Rv2182c, 1-acylglycerol-3-phosphate O-acyltransferase in Mycobacterium tuberculosis

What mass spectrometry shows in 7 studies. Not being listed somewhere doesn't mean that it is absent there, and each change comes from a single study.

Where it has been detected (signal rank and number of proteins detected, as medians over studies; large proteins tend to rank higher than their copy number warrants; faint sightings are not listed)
- cultured cells | no. 1000 of 2100 (7 studies, 690 to 1700)

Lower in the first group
- corramycin (0.125x MIC, 5 d) vs DMSO, in Mycobacterium tuberculosis H37Ra cells grown in 7H9 medium with OADC: 1.8x (n=4)
- acid stress pH 4.5 vs pH 6.5, in cell lysate of Mycobacterium tuberculosis clinical isolate S169 cultures: 1.9x (n=3)